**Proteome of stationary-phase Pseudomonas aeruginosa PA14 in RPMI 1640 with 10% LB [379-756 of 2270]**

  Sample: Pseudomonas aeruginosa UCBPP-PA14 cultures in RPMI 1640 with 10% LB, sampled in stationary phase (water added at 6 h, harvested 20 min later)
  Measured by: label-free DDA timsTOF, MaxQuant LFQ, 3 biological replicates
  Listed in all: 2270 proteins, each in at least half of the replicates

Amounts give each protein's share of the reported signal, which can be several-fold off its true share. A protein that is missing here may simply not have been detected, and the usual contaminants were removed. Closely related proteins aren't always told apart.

gene	protein	abundance (%)	detected in
kynU	Kynureninase	0.056	3/3
PA14_11010	DUF2218 domain-containing protein	0.056	3/3
bolA	Morphogene protein BolA	0.054	3/3
PA14_17410	S-formylglutathione hydrolase	0.054	3/3
purE	N5-carboxyaminoimidazole ribonucleotide mutase	0.054	3/3
purK	N5-carboxyaminoimidazole ribonucleotide synthase	0.054	3/3
rpsO	Small ribosomal subunit protein uS15	0.054	3/3
hisZ	ATP phosphoribosyltransferase regulatory subunit	0.054	3/3
PA14_34840	Putative non-ribosomal peptide synthetase	0.053	3/3
oprQ	Putative outer membrane porin, OprD family	0.053	3/3
cheB	Protein-glutamate methylesterase/protein-glutamine glutaminase	0.053	3/3
ppa	Inorganic pyrophosphatase	0.053	3/3
purD	Phosphoribosylamine--glycine ligase	0.053	3/3
mioC	Putative flavodoxin	0.053	3/3
rhdA	Thiosulfate sulfurtransferase	0.053	3/3
PA14_04010	Transcriptional regulator	0.053	3/3
PA14_14010	Putative amino acid oxidase	0.053	3/3
PA14_16370	Putative membrane protein	0.052	3/3
orfK	Putative UDP-N-acetylglucosamine 2-epimerase	0.052	3/3
ltaA	L-threonine aldolase	0.052	3/3
gmd	GDP-mannose 4,6-dehydratase	0.052	3/3
gsp69	Probable oxidoreductase	0.052	3/3
glnS	Glutamine--tRNA ligase	0.052	3/3
atpC	ATP synthase epsilon chain	0.051	3/3
PA14_67050	Putative amino acid ABC transporter, periplasmic amino acid-binding protein	0.051	3/3
PA14_00470	Dodecin flavoprotein	0.051	3/3
ptsN	Nitrogen regulatory IIA protein	0.051	3/3
fliD	Flagellar hook-associated protein 2	0.051	3/3
proS	Proline--tRNA ligase	0.05	3/3
fmt	Methionyl-tRNA formyltransferase	0.05	3/3
nfuA	Fe/S biogenesis protein NfuA	0.05	3/3
opgG	Glucans biosynthesis protein G	0.05	3/3
pykA	Pyruvate kinase	0.05	3/3
acnB	Aconitate hydratase B	0.05	3/3
rplP	Large ribosomal subunit protein uL16	0.05	3/3
PA14_49660	SCP domain-containing protein	0.05	3/3
ompR	Two-component response regulator OmpR	0.049	3/3
ydhD	Glutaredoxin	0.049	3/3
PA14_54620	Probable aldehyde dehydrogenase	0.049	3/3
mmsB	3-hydroxyisobutyrate dehydrogenase	0.049	3/3
modA	Molybdate-binding periplasmic protein modA	0.049	3/3
astE	Succinylglutamate desuccinylase	0.049	3/3
murA	UDP-N-acetylglucosamine 1-carboxyvinyltransferase	0.049	3/3
pmbA	PmbA protein	0.048	3/3
metG	Methionine--tRNA ligase	0.048	3/3
PA14_05860	Putative long-chain acyl-CoA thioester hydrolase family protein	0.047	3/3
speE	Polyamine aminopropyltransferase	0.047	3/3
fpvA	Ferripyoverdine receptor	0.047	3/3
leuB	3-isopropylmalate dehydrogenase	0.047	3/3
gatB	Aspartyl/glutamyl-tRNA(Asn/Gln) amidotransferase subunit B	0.047	3/3
rpoB	DNA-directed RNA polymerase subunit beta	0.047	3/3
uspA	Putative universal stress protein	0.047	3/3
lptA	Lipopolysaccharide export system protein LptA	0.047	3/3
htpG	Chaperone protein HtpG	0.046	3/3
PA14_21440	Putative HIT family protein	0.046	3/3
PA14_57600	Putative oxidoreductase, aldo/keto reductase famil	0.045	3/3
gpFI	Putative prophage major tail sheath protein	0.045	3/3
anr	Transcriptional regulator Anr	0.045	3/3
potF	Putative periplasmic spermidine/putrescine-binding protein	0.045	3/3
PA14_16970	Putative arsenate reductase, glutaredoxin family	0.045	3/3
glyA	Serine hydroxymethyltransferase	0.045	3/3
PA14_28350	AB hydrolase-1 domain-containing protein	0.045	3/3
PA14_09630	Putative acyl-CoA dehydrogenase	0.045	3/3
rpsF	Small ribosomal subunit protein bS6	0.045	3/3
ohr	Organic hydroperoxide resistance protein	0.045	3/3
thrC	Threonine synthase	0.044	3/3
PA14_43530	Putative glutathione S-transferase	0.044	3/3
gnyB	Acyl-CoA carboxyltransferase beta chain	0.044	3/3
rbsB	Binding protein component of ABC ribose transporter	0.044	3/3
PA14_22330	Putative glycine betaine-binding protein	0.044	3/3
tolB	Tol-Pal system protein TolB	0.044	3/3
PA14_61010	DUF465 domain-containing protein	0.044	3/3
ftsZ	Cell division protein FtsZ	0.044	3/3
PA14_29230	Putative hydrolase	0.044	3/3
proX	Putative binding protein component of ABC transporter	0.043	3/3
PA14_13950	Uncharacterized protein	0.043	3/3
ihfA	Integration host factor subunit alpha	0.043	3/3
ribH	6,7-dimethyl-8-ribityllumazine synthase	0.043	3/3
PA14_62230	APH domain-containing protein	0.043	3/3
purL	Phosphoribosylformylglycinamidine synthase	0.043	3/3
acsB	Acetyl-coenzyme A synthetase	0.043	3/3
dapD	2,3,4,5-tetrahydropyridine-2,6-dicarboxylate N-succinyltransferase	0.043	3/3
rpiA	Ribose-5-phosphate isomerase A	0.043	3/3
gor	Glutathione reductase	0.043	3/3
dppA5	Probable di/tripeptide-binding protein 5	0.043	3/3
aceA	Pyruvate dehydrogenase E1 component	0.042	3/3
PA14_36200	Putative binding protein component of ABC transporter	0.042	3/3
PA14_57980	Putative phosphoryl carrier protein	0.042	3/3
rplQ	Large ribosomal subunit protein bL17	0.042	3/3
yhfP	Putative alcohol dehydrogenase, zinc-containing	0.042	3/3
xthA	Exodeoxyribonuclease III	0.042	3/3
PA14_19350	Putative peptidase or cellulase	0.042	3/3
PA14_16560	Putative lipoprotein	0.042	3/3
ssb	Single-stranded DNA-binding protein	0.042	3/3
PA14_09550	Putative 3-carboxymuconate cyclase	0.042	3/3
gpmI	2,3-bisphosphoglycerate-independent phosphoglycerate mutase	0.042	3/3
PA14_13990	Putative amino acid ABC transporter	0.042	3/3
trpB	Tryptophan synthase beta chain	0.041	3/3
argS	Arginine--tRNA ligase	0.041	3/3
PA14_51810	Probable transcriptional regulatory protein PA14_51810	0.041	3/3
PA14_31850	Putative protease	0.041	3/3
rpsR	Small ribosomal subunit protein bS18	0.041	3/3
PA14_61430	Aminopeptidase	0.041	3/3
ispF	2-C-methyl-D-erythritol 2,4-cyclodiphosphate synthase	0.041	3/3
pqsE	Quinolone signal response protein	0.041	3/3
pagL	Lipid A deacylase	0.041	3/3
sdhA	Succinate dehydrogenase flavoprotein subunit	0.041	3/3
rplJ	Large ribosomal subunit protein uL10	0.041	3/3
PA14_43040	Type VI secretion system contractile sheath small subunit	0.04	3/3
aspP	ADP-ribose diphosphatase	0.04	3/3
fda	Fructose-1,6-bisphosphate aldolase	0.04	3/3
PA14_53970	Aconitate hydratase	0.04	3/3
nemO	Heme oxygenase	0.04	3/3
PA14_67860	Putative ABC-type amino acid transporter	0.04	3/3
gnyA	Biotin carboxylase	0.04	3/3
ileS	Isoleucine--tRNA ligase	0.04	3/3
cheW	Putative purine-binding chemotaxis protein CheW	0.04	3/3
metZ	O-succinylhomoserine sulfhydrylase	0.04	3/3
PA14_11890	Oxidoreductase	0.04	3/3
cheR	Chemotaxis protein methyltransferase	0.039	3/3
cycB	Cytochrome c5	0.039	3/3
rpsC	Small ribosomal subunit protein uS3	0.039	3/3
dadX	Alanine racemase	0.039	3/3
PA14_24610	Putative hydrolase	0.039	3/3
rplD	Large ribosomal subunit protein uL4	0.039	3/3
PA14_69050	EVE domain-containing protein	0.039	3/3
nusB	Transcription antitermination protein NusB	0.038	3/3
crc	Exodeoxyribonuclease III	0.038	3/3
yciI	Putative cytoplasmic protein	0.038	3/3
prlC	Oligopeptidase A	0.038	3/3
ddlA	D-alanine--D-alanine ligase	0.038	3/3
gloA3	Lactoylglutathione lyase	0.038	3/3
PA14_05050	dITP/XTP pyrophosphatase	0.038	3/3
PA14_18160	Zinc-type alcohol dehydrogenase-like protein	0.038	3/3
PA14_13420	Inhibitor of vertebrate lysozyme	0.037	3/3
fusA2	Elongation factor G	0.037	3/3
upp	Uracil phosphoribosyltransferase	0.037	3/3
PA14_37745	Probable carbamoyl transferase	0.037	3/3
pepP	Aminopeptidase P	0.037	3/3
psiF	Putative phosphate starvation-inducible protein	0.037	3/3
hpt	Putative hypoxanthine phosphoribosyltransferase	0.037	3/3
cpo	Chloroperoxidase	0.037	3/3
PA14_51980	Arsenate reductase	0.037	3/3
PA14_60350	Peptidyl-prolyl cis-trans isomerase	0.037	3/3
PA14_54490	HDOD domain-containing protein	0.036	3/3
sbcC	Putative exonuclease	0.036	2/3
PA14_00690	Putative metallo-beta-lactamase	0.036	3/3
PA14_58300	Putative DNA-binding response regulator	0.036	3/3
PA14_71570	Putative glucose-6-phosphate 1-epimerase	0.036	3/3
PA14_71580	DUF3299 domain-containing protein	0.036	3/3
cysS	Cysteine--tRNA ligase	0.036	3/3
nudE	Putative DP compound hydrolase	0.036	3/3
hisD	Histidinol dehydrogenase	0.036	3/3
tesA	Acyl-CoA thioesterase I	0.036	3/3
accC	Biotin carboxylase	0.035	3/3
gpmA	Putative phosphoglycerate mutase	0.035	2/3
gmhA	Phosphoheptose isomerase	0.035	3/3
PA14_46780	Glyoxalase/fosfomycin resistance/dioxygenase domain-containing protein	0.035	3/3
slyD	Peptidyl-prolyl cis-trans isomerase	0.035	3/3
glmS	Glutamine--fructose-6-phosphate aminotransferase [isomerizing]	0.035	3/3
PA14_64440	Oxaloacetate decarboxylase	0.035	3/3
acnA	Aconitate hydratase	0.035	3/3
PA14_41930	Putative acetyltransferase	0.035	3/3
cysM	Cysteine synthase	0.035	3/3
dut	Deoxyuridine 5'-triphosphate nucleotidohydrolase	0.034	3/3
PA14_54630	Probable acyl-CoA dehydrogenase	0.034	3/3
PA14_53500	OmpA-like domain-containing protein	0.034	3/3
pchE	Pyochelin synthetase PchE	0.034	3/3
PA14_24880	Putative lipoprotein	0.034	3/3
PA14_07550	GatB/YqeY domain-containing protein	0.034	3/3
PA14_41680	Putative phosphoenolpyruvate synthase regulatory protein	0.034	3/3
hvn	Putative halovibrin	0.034	3/3
rpsQ	Small ribosomal subunit protein uS17	0.034	3/3
sucA	Oxoglutarate dehydrogenase (succinyl-transferring)	0.033	3/3
cmk	Cytidylate kinase	0.033	3/3
yfbQ	Putative aminotransferase	0.033	3/3
PA14_11320	DUF2796 domain-containing protein	0.033	3/3
PA14_09580	Nitronate monooxygenase	0.033	3/3
PA14_66690	Putative protease	0.033	2/3
lpxC	UDP-3-O-acyl-N-acetylglucosamine deacetylase	0.033	3/3
PA14_58070	Putative tldD protein	0.033	3/3
amiC	Aliphatic amidase expression-regulating protein	0.033	3/3
PA14_05160	Pyridoxal phosphate homeostasis protein	0.033	3/3
aruG	Arginine/ornithine succinyltransferase AII subunit	0.033	3/3
uvrA	UvrABC system protein A	0.033	3/3
lap	Aminopeptidase	0.033	3/3
yhdW	Putative amino-acid ABC transporter binding protei	0.033	3/3
speC	Putative ornithine decarboxylase	0.032	3/3
PA14_56510	Lipid/polyisoprenoid-binding YceI-like domain-containing protein	0.032	3/3
PA14_69590	Putative ABC-type amino acid transporter	0.032	3/3
PA14_22480	3-phosphoglycerate kinase	0.032	3/3
PA14_13580	Putative ABC-type proline/glycine betaine transpor	0.032	3/3
PA14_20670	Putative glutamine synthetase	0.031	3/3
putA	Bifunctional protein PutA	0.031	3/3
bkdA1	2-oxoisovalerate dehydrogenase subunit alpha	0.031	3/3
PA14_30980	Secreted protein	0.031	3/3
PA14_20960	Putativ isomerase	0.031	3/3
pvdA	L-ornithine N5-oxygenase	0.031	3/3
mucB	Negative regulator for alginate biosynthesis MucB	0.031	3/3
PA14_32420	Putative Zn-dependent oxidoreductase	0.031	3/3
purM	Phosphoribosylformylglycinamidine cyclo-ligase	0.031	3/3
dapB	4-hydroxy-tetrahydrodipicolinate reductase	0.031	3/3
purC	Phosphoribosylaminoimidazole-succinocarboxamide synthase	0.031	3/3
rplT	Large ribosomal subunit protein bL20	0.031	3/3
bioA	Putative pyridoxal-dependent aminotransferase	0.031	3/3
xpt	Xanthine phosphoribosyltransferase	0.031	3/3
pchC	Pyochelin biosynthetic protein PchC	0.031	3/3
ldh	Leucine dehydrogenase	0.031	3/3
aceF	Acetyltransferase component of pyruvate dehydrogenase complex	0.031	3/3
prpB	2-methylisocitrate lyase	0.031	3/3
rpsT	Small ribosomal subunit protein bS20	0.03	3/3
PA14_53980	2-methylaconitate cis-trans isomerase PrpF	0.03	3/3
moaB2	Molybdenum cofactor biosynthesis protein B	0.03	3/3
PA14_20750	Putative chemotaxis signal transduction protein	0.03	3/3
dtd	Deoxycytidine triphosphate deaminase	0.03	3/3
argC	N-acetyl-gamma-glutamyl-phosphate reductase	0.03	3/3
PA14_04140	Putative oxidoreductase, FAD-binding	0.03	3/3
PA14_41690	Zn_protease domain-containing protein	0.03	3/3
betB	Betaine aldehyde dehydrogenase	0.03	3/3
PA14_01780	Putative nucleoside 2-deoxyribosyltransferase	0.03	3/3
ygaU	Putative LysM domain protein	0.03	3/3
PA14_66580	Putative Type II secretory pathway protein	0.03	3/3
murE	UDP-N-acetylmuramoyl-L-alanyl-D-glutamate--2,6-diaminopimelate ligase	0.03	3/3
gshB	Glutathione synthetase	0.03	3/3
hchA	Protein/nucleic acid deglycase HchA	0.03	3/3
galU	UTP--glucose-1-phosphate uridylyltransferase	0.03	3/3
PA14_62660	DUF2845 domain-containing protein	0.03	3/3
purH	Bifunctional purine biosynthesis protein PurH	0.029	3/3
yafV	Putative amidohydrolase	0.029	3/3
pap	Proline iminopeptidase	0.029	3/3
grx	Glutaredoxin	0.029	3/3
mtnD	Acireductone dioxygenase	0.029	3/3
ettA	Energy-dependent translational throttle protein EttA	0.029	3/3
rbfA	Ribosome-binding factor A	0.029	3/3
algP	Alginate regulatory protein AlgP	0.029	3/3
PA14_67640	DUF4124 domain-containing protein	0.029	3/3
mutT	Putative pyrophosphohydrolase	0.029	3/3
PA14_26090	Putative hydrolase	0.029	3/3
maeA	NAD-dependent malic enzyme	0.029	3/3
PA14_02450	Putative NAD(P) transhydrogenase, subunit alpha part 1	0.029	3/3
PA14_12450	Possible acyl-CoA dehydrogenase	0.029	3/3
PA14_31390	RcnB family protein	0.029	3/3
PA14_32280	Immunity protein Imm33 domain-containing protein	0.028	3/3
trxB2	Thioredoxin reductase	0.028	3/3
aroF-1	Phospho-2-dehydro-3-deoxyheptonate aldolase	0.028	3/3
murF	UDP-N-acetylmuramoyl-tripeptide--D-alanyl-D-alanine ligase	0.028	3/3
bkdA2	2-oxoisovalerate dehydrogenase, beta subunit	0.028	3/3
osmE	Osmotically inducible lipoprotein OsmE	0.028	3/3
PA14_56370	Putative amidase/protease	0.028	3/3
hisI	Phosphoribosyl-AMP cyclohydrolase	0.028	3/3
argG	Argininosuccinate synthase	0.028	3/3
rpe	Ribulose-phosphate 3-epimerase	0.028	3/3
merP	Periplasmic mercury ion-binding protein	0.028	3/3
PA14_19600	HopJ type III effector protein	0.028	3/3
PA14_57110	Putative mechanosensitive ion channel family protein	0.028	3/3
PA14_13130	DUF1302 domain-containing protein	0.028	3/3
nrdA	Ribonucleoside-diphosphate reductase	0.028	3/3
nadE	NH(3)-dependent NAD(+) synthetase	0.028	3/3
PA14_23210	Putative phosphoglycolate phosphatase	0.028	3/3
PA14_60410	CreA protein	0.028	3/3
PA14_41950	Putative enoyl-CoA hydratase/isomerase	0.028	3/3
sucB	Dihydrolipoyllysine-residue succinyltransferase component of 2-oxoglutarate dehydrogenase complex	0.028	3/3
oadA	Putative transcarboxylase subunit	0.028	3/3
adi	Putative Orn/Arg/Lys decarboxylase	0.028	3/3
lysC	Aspartokinase	0.028	3/3
ihfB	Integration host factor subunit beta	0.028	3/3
pcaD	Beta-ketoadipate enol-lactone hydrolase	0.028	3/3
apaG	Protein ApaG	0.028	3/3
PA14_18180	Putative Antibiotic biosynthesis monooxygenase	0.027	3/3
glk	Glucokinase	0.027	3/3
PA14_27950	Putative anti-anti-sigma factor	0.027	3/3
PA14_03490	Putative decarboxylase	0.027	3/3
yaiL	Uncharacterized protein	0.027	3/3
PA14_57740	GTP cyclohydrolase 1 type 2 homolog	0.027	3/3
pchF	Pyochelin synthetase PchF	0.027	3/3
aprI	Alkaline proteinase inhibitor AprI	0.027	3/3
PA14_00480	DUF1161 domain-containing protein	0.027	3/3
PA14_13090	Probable 3-ketoacyl-CoA thiolase	0.027	3/3
PA14_00780	Putative carbonic anhydrases	0.026	3/3
dsbG	Thiol:disulfide interchange protein	0.026	3/3
nusA	Transcription termination/antitermination protein NusA	0.026	3/3
PA14_16640	Putative lipoprotein	0.026	3/3
oprG	Outer membrane protein OprG	0.026	3/3
erfK	Putative ErfK/YbiS/YcfS/YnhG family protein	0.026	3/3
thiG	Thiazole synthase	0.026	3/3
glmU	Bifunctional protein GlmU	0.026	3/3
phuR	Putative haem/haemoglobin uptake outer membrane receptor PhuR	0.026	3/3
rpsB	Small ribosomal subunit protein uS2	0.026	3/3
folD	Bifunctional protein FolD	0.026	3/3
pyrR	Bifunctional protein PyrR	0.026	3/3
PA14_20700	Putative glycosyltransferase	0.026	3/3
PA14_32950	Amidohydrolase 3 domain-containing protein	0.026	3/3
dnaB	Replicative DNA helicase	0.026	3/3
PA14_46830	YCII-related domain-containing protein	0.026	3/3
PA14_34460	Putative alkylhydroperoxidase	0.026	3/3
PA14_36530	DUF2383 domain-containing protein	0.026	3/3
hisH1	Imidazole glycerol phosphate synthase subunit HisH	0.026	3/3
PA14_50900	UPF0225 protein PA14_50900	0.026	3/3
cinA	Putative competence-damaged protein	0.026	3/3
PA14_04040	DUF2059 domain-containing protein	0.026	3/3
PA14_01240	Carbonic anhydrase	0.026	3/3
flgE	Flagellar hook protein FlgE	0.026	3/3
phuS	Putative hemin degrading factor	0.025	3/3
PA14_55200	Probable amidase	0.025	3/3
PA14_21820	Peptidyl-prolyl cis-trans isomerase	0.025	3/3
topA	DNA topoisomerase 1	0.025	3/3
dapE	Succinyl-diaminopimelate desuccinylase	0.025	3/3
PA14_16210	YaeQ family protein	0.025	3/3
PA14_30090	Putative acyltransferase	0.025	3/3
hutG	N-formylglutamate amidohydrolase	0.025	3/3
cc4	Cytochrome c4	0.025	3/3
aruF	Arginine/ornithine succinyltransferase AI subunit	0.025	3/3
glmM	Phosphoglucosamine mutase	0.025	3/3
PA14_64930	Putative ADP-ribose pyrophosphatase	0.025	3/3
pilY1	Type IV pilus biogenesis factor PilY1	0.025	3/3
PA14_59150	Putative single-stranded DNA binding protein	0.025	3/3
PA14_19610	SMc04008-like domain-containing protein	0.025	3/3
atpG	ATP synthase gamma chain	0.025	3/3
aspS	Aspartate--tRNA(Asp/Asn) ligase	0.025	3/3
adhA	Alcohol dehydrogenase, zinc-containing	0.025	3/3
PA14_43600	Putative thioesterase	0.025	3/3
kdsA	2-dehydro-3-deoxyphosphooctonate aldolase	0.025	3/3
PA14_29150	CENP-V/GFA domain-containing protein	0.025	3/3
pvdH	L-2,4-diaminobutyrate:2-ketoglutarate 4-aminotransferase, PvdH	0.025	3/3
rpmD	Large ribosomal subunit protein uL30	0.025	3/3
fabZ	3-hydroxyacyl-[acyl-carrier-protein] dehydratase FabZ	0.024	3/3
atpH	ATP synthase subunit delta	0.024	3/3
PA14_72760	Putative beta-lactamase	0.024	3/3
PA14_34670	Putative enzyme of the cupin superfamily	0.024	3/3
PA14_11140	Putative nonribosomal peptide synthetase	0.024	3/3
PA14_67540	Methyltransferase domain-containing protein	0.024	3/3
cyaY	Iron-sulfur cluster assembly protein CyaY	0.024	3/3
PA14_00800	Putative nucleic-acid-binding protein	0.024	3/3
PA14_41080	Putative hydroxyacylglutathione hydrolase	0.024	3/3
aotO	Succinylglutamate desuccinylase/Aspartoacylase catalytic domain-containing protein	0.024	3/3
PA14_64000	Putative translation initiation factor SUI1	0.024	3/3
infB	Translation initiation factor IF-2	0.024	3/3
yciV	Putative PHP domain protein	0.024	3/3
PA14_61450	Cupin fold metalloprotein WbuC cupin domain-containing protein	0.024	3/3
PA14_26670	Biotin carboxylase	0.024	3/3
PA14_21900	Putative HAD-superfamily hydrolase	0.024	3/3
PA14_55710	Putative lipoate-protein ligase	0.024	3/3
PA14_54540	Tripartite tricarboxylate transporter substrate binding protein	0.024	3/3
PA14_19360	Putative acetyltransferase, GNAT family	0.024	3/3
PA14_00210	Putative lysin domain	0.024	3/3
coaD	Phosphopantetheine adenylyltransferase	0.024	3/3
PA14_15200	Putative TRAP-type C4-dicarboxylate transport	0.024	3/3
cueR	Putative transcriptional regulator	0.024	3/3
proC	Pyrroline-5-carboxylate reductase	0.023	3/3
minE	Cell division topological specificity factor	0.023	3/3
purB	Adenylosuccinate lyase	0.023	3/3
PA14_61290	Putative lipoprotein	0.023	3/3
mdcE	Malonate decarboxylase gamma subunit	0.023	3/3
purF	Amidophosphoribosyltransferase	0.023	3/3
rph	Ribonuclease PH	0.023	3/3
sbp	Sulfate-binding protein	0.023	3/3
PA14_16840	Putative lipoprotein	0.023	3/3
cafA	Cytoplasmic axial filament protein	0.023	3/3
bkdB	Dihydrolipoamide acetyltransferase component of pyruvate dehydrogenase complex	0.023	3/3
dapC	Succinyldiaminopimelate transaminase	0.023	3/3
gnyL	Hydroxymethylglutaryl-CoA lyase	0.023	3/3
PA14_56260	Putative ferredoxin reductase	0.023	3/3
PA14_66800	GBBH-like_N domain-containing protein	0.023	3/3
rpsU	Small ribosomal subunit protein bS21	0.023	3/3
pyrF	Orotidine 5'-phosphate decarboxylase	0.023	3/3
PA14_51920	Acylphosphatase	0.023	3/3
leuA	2-isopropylmalate synthase	0.022	3/3
PA14_48320	Thioredoxin family protein	0.022	3/3
PA14_33560	Putative adhesion protein	0.022	3/3
glpK	Glycerol kinase	0.022	3/3
lysA	Diaminopimelate decarboxylase	0.022	3/3
ompP1	Putative outer membrane protein	0.022	3/3
PA14_50820	Probable esterase	0.022	3/3
PA14_43520	DUF4892 domain-containing protein	0.022	3/3
PA14_53850	Probable oxidoreductase	0.022	3/3
acsA	Acetyl-coenzyme A synthetase	0.022	3/3
PA14_72840	Putative short chain dehydrogenase	0.022	3/3
PA14_67410	HutD family protein	0.022	3/3